# let-630 – Small ribosomal subunit protein mS39, Caenorhabditis elegans [Q9N584]

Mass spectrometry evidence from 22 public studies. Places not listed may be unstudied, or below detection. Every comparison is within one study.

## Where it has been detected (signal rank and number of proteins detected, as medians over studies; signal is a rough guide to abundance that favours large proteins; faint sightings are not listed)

* gonad — #740 of 2500 (1 study)
* young adult — #1100 of 5200 (2 studies, 900 to 1400)
* larva — #940 of 3300 (1 study)
* whole animal — #1300 of 5000 (3 studies, 1000 to 1400)
* whole organism — #1500 of 4100 (6 studies, 870 to 2300)
* whole body — #1800 of 4900 (6 studies, 650 to 2700)
* dauer larva — #1500 of 3100 (1 study)
* intestine — #1400 of 2100 (1 study)

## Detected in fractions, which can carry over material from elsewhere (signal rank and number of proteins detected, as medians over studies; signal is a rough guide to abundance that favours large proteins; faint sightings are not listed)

* whole animal, insoluble fraction — #900 of 3900 (1 study)

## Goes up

* whole daf-2(e1370) mutant Caenorhabditis elegans larvae | L3 larvae (exiting dauer) vs dauer larvae | 3.6x (n=3)
* insoluble fraction of lysate from non-synchronized hsp-17 deletion Caenorhabditis elegans heated at 37 °C | added Hsp16.2 vs no added chaperone | 3.8x (n=4)
* insoluble fraction of lysate from non-synchronized hsp-17 deletion Caenorhabditis elegans heated at 37 °C | added Sip1 vs no added chaperone | 1.6x (n=4)

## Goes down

* single whole adult Caenorhabditis elegans worms | adult day 10 vs adult day 1 | 2x (n=10)
* single whole adult Caenorhabditis elegans worms | adult day 5 vs adult day 1 | 1.6x (n=11)
* whole adult C. elegans worms | day 5 vs day 1 of adulthood, wild type | 1.8x (n=4)
* whole adult C. elegans worms | daf-2(e1370) vs wild type, both at day 15 of adulthood | 2.1x (n=4)
* whole adult Caenorhabditis elegans worms fed E. coli HT115 | adult day 12 vs adult day 2, both control RNAi | 1.5x (n=5)

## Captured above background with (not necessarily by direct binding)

* antiserum co-immunoprecipitations from lysate of mixed-stage Caenorhabditis elegans worms | Hsp16.2 pull-down vs pre-immune serum control, at 20 °C | 2.6x (n=3)
* oligo(dT) pull-downs from young adult vhl-1(ok161) mutant Caenorhabditis elegans worms | UV-crosslinked vs non-crosslinked oligo(dT) capture, vhl-1(ok161) mutant | 39x (n=2)

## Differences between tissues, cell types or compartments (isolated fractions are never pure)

* Caenorhabditis elegans | gonad vs intestine, single-worm tissue | 3.7x higher (n=6)